## Ovis aries JEQ12_003735 – phosphopyruvate hydratase

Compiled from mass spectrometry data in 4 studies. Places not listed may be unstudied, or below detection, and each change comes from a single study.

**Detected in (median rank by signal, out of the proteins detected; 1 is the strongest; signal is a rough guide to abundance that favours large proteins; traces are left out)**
• sperm: rank 5 of 580 (1 study)
• lymphatic muscle cells: rank 10 of 770 (1 study)
• liver: rank 36 of 4800 (1 study)

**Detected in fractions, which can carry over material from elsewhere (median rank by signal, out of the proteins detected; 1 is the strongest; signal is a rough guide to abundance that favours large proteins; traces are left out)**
• amniotic epithelial cells, culture medium: rank 75 of 2400 (1 study)
• amniotic epithelial cells, microvesicle-depleted culture medium: rank 80 of 2100 (1 study)